Homo sapiens PPCDC – Phosphopantothenoylcysteine decarboxylase [Q96CD2]

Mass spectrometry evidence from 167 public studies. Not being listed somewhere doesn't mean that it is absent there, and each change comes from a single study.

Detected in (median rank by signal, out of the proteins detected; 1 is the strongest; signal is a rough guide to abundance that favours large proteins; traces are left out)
red blood cells | rank 480 of 930 (1 study)
neutrophils | rank 1800 of 5000 (1 study)
2-cell embryo | rank 2000 of 6100 (1 study)
mobilized peripheral blood CD34+ cells | rank 2400 of 8300 (1 study)
leukemic stem/progenitor cells | rank 2400 of 7800 (1 study)
1321N1 cells | rank 3500 of 11000 (1 study)
germinal vesicle oocytes | rank 2600 of 6000 (1 study)
iPSC-derived macrophages | rank 2900 of 7200 (2 studies, 2400 to 3500)
subcutaneous adipose tissue | rank 2200 of 3900 (1 study)
prostate tumor orthograft (Homo sapiens with Mus musculus) | rank 2000 of 3000 (1 study)
AMO-1 cells | rank 2700 of 5300 (1 study)
PANC-1 cells | rank 3500 of 8400 (1 study)
microglia | rank 3200 of 7200 (1 study)
HMy2.C1R cells | rank 3400 of 7700 (1 study)
RC-K8 cells | rank 3500 of 7800 (1 study)
H441 cells | rank 3500 of 7700 (2 studies, 3200 to 3700)
MCF-7 cells | rank 3400 of 7400 (9 studies, middle half 3200 to 4300)
bone marrow plasma cells | rank 2600 of 3900 (1 study)
SK-N-BE(2) cells | rank 3500 of 7600 (1 study)
JJN-3 cells | rank 3800 of 8400 (1 study)
iPSC-derived microglia | rank 3300 of 6500 (1 study)
pancreatic cancer cell lines | rank 2400 of 3500 (1 study)
monocyte-derived mature dendritic cells (Homo sapiens with Human alphaherpesvirus 1) | rank 2600 of 3900 (1 study)
peripheral blood mononuclear cells | rank 3200 of 5900 (2 studies, 2900 to 3500)
Panc 10.05 cells | rank 3100 of 5500 (1 study)
blood platelets | rank 2800 of 4100 (1 study)
A549 cells (Homo sapiens with Simian adenovirus Y25 with Severe acute respiratory syndrome coronavirus 2) | rank 3500 of 6400 (1 study)
sperm | rank 3600 of 6800 (2 studies, 3200 to 4000)
RKO cells | rank 3400 of 5900 (1 study)
22Rv1 cells | rank 3400 of 6000 (3 studies, 3100 to 4100)
HEK293T cells | rank 3800 of 7300 (11 studies, middle half 2900 to 4200)
kidney | rank 3600 of 6400 (1 study)
HMC3 cells | rank 4100 of 8200 (1 study)
THP-1 macrophages (Homo sapiens with Vaccinia virus) | rank 3900 of 7200 (1 study)
HCT116 cells | rank 4100 of 7900 (6 studies, 2800 to 4500)
skin | rank 3400 of 5400 (1 study)
Huh7 cells | rank 4600 of 9800 (3 studies, 3900 to 5200)
LNCaP cells | rank 4100 of 7700 (2 studies, 4000 to 4200)
Ramos cells | rank 3100 of 4500 (1 study)
articular chondrocytes | rank 4000 of 7200 (1 study)
LM2 cells | rank 4100 of 7400 (1 study)
blastocyst | rank 3600 of 5800 (1 study)
soleus muscle | rank 3700 of 5800 (1 study)
blood neutrophils | rank 3500 of 5000 (1 study)
intestinal organoid monolayers (Homo sapiens with microbial community) | rank 3900 of 6300 (1 study)
MV4-11 cells | rank 4500 of 8400 (2 studies, 4300 to 4600)
Jurkat cells | rank 4300 of 7500 (3 studies, 3800 to 4600)
SW480 cells | rank 4100 of 6800 (2 studies, 3500 to 4600)
iPSC-derived midbrain progenitor cells | rank 4000 of 6700 (1 study)
patient-derived tumoroids | rank 4000 of 6600 (1 study)
ovarian tumor | rank 4700 of 8900 (1 study)
HAP1 cells | rank 4700 of 9000 (2 studies, 4200 to 5200)
skull | rank 3500 of 5100 (1 study)
NB1 cells | rank 4500 of 8300 (2 studies, 3800 to 5200)
choroid plexus organoids | rank 3900 of 6300 (1 study)
A549 cells | rank 4500 of 8000 (7 studies, 1800 to 5500)
colorectal tumor | rank 5000 of 10000 (1 study)
cardiac endothelial cells | rank 4600 of 8400 (1 study)
MEG-01 cells | rank 4300 of 7400 (1 study)
breast | rank 4300 of 7300 (1 study)
blood outgrowth endothelial cells | rank 4700 of 8300 (1 study)
NCI-H929 cells | rank 4700 of 8500 (1 study)
intestinal organoid monolayers | rank 4100 of 6300 (1 study)
THP-1 macrophages | rank 3800 of 5600 (3 studies, 3500 to 3900)
AML cells | rank 3900 of 5700 (1 study)
pancreas | rank 4100 of 6200 (1 study)
vertebra | rank 3900 of 5700 (1 study)
cultured cancer cells | rank 4700 of 8300 (1 study)
SK-MEL-28 cells | rank 5400 of 11000 (1 study)
aortic endothelial cells | rank 4900 of 8600 (1 study)
A2780 cells | rank 4500 of 7300 (1 study)
lung endothelial cells | rank 4900 of 8500 (1 study)
brain endothelial cells | rank 4900 of 8500 (1 study)
GAMG cells | rank 4300 of 6600 (1 study)
kidney endothelial cells | rank 4900 of 8500 (1 study)
testis | rank 4000 of 5700 (1 study)
DU145 cells | rank 4100 of 6000 (1 study)
skin organoid epidermis | rank 4500 of 7100 (1 study)
SK-MEL-2 cells | rank 4300 of 6600 (1 study)
iPSC-derived cardiomyocytes | rank 5000 of 8600 (2 studies, 2500 to 7500)
liver endothelial cells | rank 4900 of 8400 (1 study)
HEK293 Flp-In cells | rank 5000 of 8400 (1 study)
OCI-Ly1 cells | rank 4800 of 7900 (1 study)
MDA-MB-468 cells | rank 5100 of 8800 (2 studies, 4500 to 5700)
MM.1S cells | rank 4800 of 7600 (2 studies, 3700 to 5800)
VCaP cells | rank 4300 of 6300 (2 studies, 3700 to 4900)
adrenal gland | rank 4600 of 6900 (2 studies, 4300 to 4900)
HEK293 cells | rank 5100 of 8700 (9 studies, middle half 4400 to 5800)
K562 cells | rank 4800 of 7700 (3 studies, 3900 to 4900)
white matter | rank 4600 of 6900 (1 study)
organotypic epidermis | rank 4500 of 6700 (1 study)
HUVEC | rank 5300 of 8900 (2 studies, 4600 to 6100)
Flp-In 293 cells | rank 5000 of 7700 (1 study)
HT-29 cells | rank 5500 of 9400 (2 studies, 5500 to 5600)
lymphoma cell lines | rank 5400 of 9100 (1 study)
PC-3 cells | rank 5500 of 9000 (1 study)
EBC-1 cells | rank 4800 of 7100 (1 study)
A549 cells (Homo sapiens with Influenza A virus) | rank 5400 of 8800 (2 studies, 5100 to 5800)
induced pluripotent stem cells | rank 5100 of 7900 (5 studies, 4000 to 5500)
NCI-H2030 cells | rank 5200 of 7900 (1 study)
cancer cell lines | rank 5000 of 7300 (1 study)
COR-L24 cells | rank 5400 of 8500 (1 study)
U2OS cells | rank 5600 of 9000 (2 studies, 4600 to 6600)
DLD-1 cells | rank 5700 of 9300 (2 studies, 5500 to 6000)
HepG2 cells | rank 5400 of 8200 (3 studies, 3200 to 6600)
endothelial colony forming cells | rank 5400 of 8300 (1 study)
MCF10A cells | rank 5500 of 8400 (2 studies, 4900 to 6100)
SNU-C5 cells (Homo sapiens with Escherichia coli) | rank 5800 of 9100 (1 study)
MDA-MB-231 cells | rank 6000 of 9300 (3 studies, 4200 to 6600)
NCI-H660 cells | rank 6100 of 9500 (1 study)
LPS141 cells | rank 5700 of 8200 (1 study)
prostate cancer cells | rank 6200 of 9600 (1 study)
PSN1 cells | rank 6000 of 8900 (1 study)
Merkel cell carcinoma xenograft tumor (Homo sapiens with Mus musculus) | rank 6800 of 11000 (1 study)
LS180 cells | rank 6900 of 11000 (1 study)

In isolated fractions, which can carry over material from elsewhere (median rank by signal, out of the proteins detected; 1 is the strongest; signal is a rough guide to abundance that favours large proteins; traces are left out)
RT4 cells, amyloid fraction | rank 380 of 1300 (1 study)

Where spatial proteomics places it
cytosol | NCI-H1975 cells, Flp-In 293 cells, HEK293 cells, SGBS adipocytes, SGBS preadipocytes

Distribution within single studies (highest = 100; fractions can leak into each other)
haematopoietic and lymphoid cancer cell lines 100, prostate cancer cell lines 81, stomach cancer cell lines 58, large intestine cancer cell lines 57, down to upper aerodigestive tract cancer cell lines 26
HCC1419 cells 100, T47D cells 91, MCF7 cells 83, HCC38 cells 72, down to BT-20 cells 43
HCC1599 cells 100, HCC1937 cells 61, MDA-MB-468 cells 56, SUM185PE cells 47, down to BT-549 cells 29
COG-LL-394h cells 100, KOPN-8 cells 86, COG-LL-356h cells 61, MHH-CALL-2 cells 60, down to MHH-CALL-3 cells 26
HLE cells 100, HLF cells 93, HuH-6 cells 70, HuH-1 cells 56, down to SNU-387 cells 5
MCF7 cells 100, NCI-H2030 cells 47, Jurkat cells 38, LPS141 cells 37, down to NCI-H1975 cells 12
Panc 10.05 cells 100, PANC-1 cells 45, HPAC cells 16, AsPC-1 cells 7, down to MIA PaCa-2 cells 4
HLE cells 100, HLF cells 92, Huh-6 cells 70, HuH-1 cells 56, down to SNU-387 cells 5

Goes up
22Rv1 prostate cancer cells vs benign RWPE-1 cells, both in MEM, in human 22Rv1 prostate cancer cells vs human RWPE-1 benign prostate epithelial cells: 1.5-fold (n=3)
CR-1-31-B (10 nM, 36 h) vs DMSO, in BRAF-inhibitor-resistant human A375R melanoma cells selected with PLX4032: 1.8-fold (n=4)
SARS-CoV-2 infection (24 h) vs mock, in human Calu-3 cells: 1.4-fold (n=3)
Torin vs DMSO, in cultured human cells (FamC set): 1.4-fold (n=4)
BRG1 knockout after 8 months vs early time point, in human HCT116 colorectal cancer cells: 1.4-fold (n=2)
auxin-induced UPF1 depletion (15 h) vs DMSO, in human HCT116 cells with auxin-inducible degron-tagged UPF1: 1.8-fold (n=5)
auxin-induced UPF1 depletion (18 h) vs DMSO, in human HCT116 cells with auxin-inducible degron-tagged UPF1: 1.9-fold (n=5)
auxin-induced UPF1 depletion (24 h) vs DMSO, in human HCT116 cells with auxin-inducible degron-tagged UPF1: 2.1-fold (n=4)
doxycycline induction of GFP-TDP-43 wild type vs uninduced, in human HEK-293 cells with a doxycycline-inducible GFP-TDP-43 wild type transgene: 1.6-fold (n=4)
COX6B1 knockout vs wild type, in human HEK293 cells: 2.9-fold (n=3)
ATP5F1B knockout vs wild type, in human HEK293 cells: 1.8-fold (n=3)
LNCaP prostate cancer cells vs benign RWPE-1 cells, both in MEM, in human LNCaP prostate cancer cells vs human RWPE-1 benign prostate epithelial cells: 1.5-fold (n=3)
long-term estrogen-deprived (LTED) vs parental, both serum-starved and unstimulated, in human MCF7 breast cancer cells: 1.6-fold (n=3)
long-term estrogen-deprived (LTED) cells in their own estrogen-free medium vs parental cells in normal medium, in human MCF7 breast cancer cells: 1.8-fold (n=3)
long-term estrogen deprivation vs parental regular medium, in human MCF7 breast cancer cells: 1.9-fold (n=3)
E14 (1 µM, 18 h) vs DMSO, in human MM.1S multiple myeloma cells: 2.2-fold (n=4)
RMC-7977 (168 h) vs DMSO, in human PANC-1 pancreatic cancer cells: 1.7-fold (n=3)
etoposide-resistant WERI-ETOR vs parental WERI-RB1, in human WERI-RB1 retinoblastoma cells: 1.8-fold (n=5)

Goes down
BRAF-inhibitor-resistant A375R vs parental A375, both DMSO-treated, in BRAF-inhibitor-resistant human A375R melanoma cells selected with PLX4032 vs human A375 melanoma cells: 1.6-fold (n=4)
tazemetostat vs DMSO, wild-type HIV-1 infection, in human CD4+ T cells infected in vitro with wild-type HIV-1: 1.6-fold (n=6)
chronic heat stress 39 °C for 1 day vs 37 °C, wild type, in human HEK293T cells: 1.6-fold (n=3)
day 14 of neuronal induction vs undifferentiated iPSCs, in human iPSC-derived cells carrying doxycycline-inducible NGN2, cultured feeder-free: 2.6-fold (n=3)
iPSC-derived endothelial cells (day 21) vs undifferentiated iPSCs, in human iPSC-derived endothelial cells vs human induced pluripotent stem cells: 2.6-fold (n=3)
day 17 of differentiation vs day 0, in human induced pluripotent stem cells differentiated into keratinocytes in culture: 1.7-fold (n=5)
day 7 of differentiation vs day 0 iPSCs, in human Ff-I01 iPSCs differentiated into hepatocyte-like cells in 2D culture: 1.7-fold (n=3)
day 9 of differentiation vs day 0 iPSCs, in human Ff-I01 iPSCs differentiated into hepatocyte-like cells in 2D culture: 1.6-fold (n=3)
day 11 of differentiation vs day 0 iPSCs, in human Ff-I01 iPSCs differentiated into hepatocyte-like cells in 2D culture: 2-fold (n=3)
day 13 of differentiation vs day 0 iPSCs, in human Ff-I01 iPSCs differentiated into hepatocyte-like cells in 2D culture: 3.8-fold (n=3); this study has 2 more such comparisons
activation for 18 h vs unstimulated, in human Jurkat T cells: 1.9-fold (n=3)
PC3 prostate cancer cells vs benign RWPE-1 cells, both in MEM, in human PC3 prostate cancer cells vs human RWPE-1 benign prostate epithelial cells: 1.8-fold (n=3)
JNJ-64619178 plus indisulam (96 h) vs DMSO, in human PSN1 pancreatic cancer cells: 1.7-fold (n=8)
day 18 vs day 0 of neuronal induction, 3D culture, in human ReNcell neural stem cells differentiated into neurons: 1.5-fold (n=2)

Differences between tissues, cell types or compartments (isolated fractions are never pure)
late vs early endosomes, infected without amphotericin B, in Homo sapiens A549 cells: 2.6-fold higher (n=3)
density fraction 4 (endo-lysosomal-enriched EVs) vs fraction 1 (plasma membrane-enriched EVs), in extracellular vesicles isolated by density gradient from postmortem brain tissue of individuals with Alzheimer's disease: 2.5-fold lower (n=8)
nucleus vs cytosol, resting cells, in Homo sapiens CD4+ T cells: 4.2-fold lower (n=3)
membrane/organelle fraction vs cytosol, resting cells, in Homo sapiens CD4+ T cells: 3.2-fold lower (n=3)